Dihydroxy-acid dehydratase (ilvD) in Streptococcus pneumoniae

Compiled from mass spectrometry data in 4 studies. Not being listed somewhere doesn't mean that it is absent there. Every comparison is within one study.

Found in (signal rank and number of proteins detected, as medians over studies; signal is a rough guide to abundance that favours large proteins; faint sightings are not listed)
• cultured cells | #230 of 1100 (4 studies, 180 to 250)

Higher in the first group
• Streptococcus pneumoniae strain BHN100 cultured to exponential phase | in vivo-mimicking metal medium (IVM-CDM) vs standard CDM | 1.9× (n=3)
• Streptococcus pneumoniae strain BHN418 cultured to exponential phase | in vivo-mimicking metal medium (IVM-CDM) vs standard CDM | 1.8× (n=3)
• cultures of Streptococcus pneumoniae strain 4496 | RPMI with glucose vs serum | 2.3× (n=6)
• cultures of Streptococcus pneumoniae strain 4496 | RPMI with galactose vs serum | 2.5× (n=6)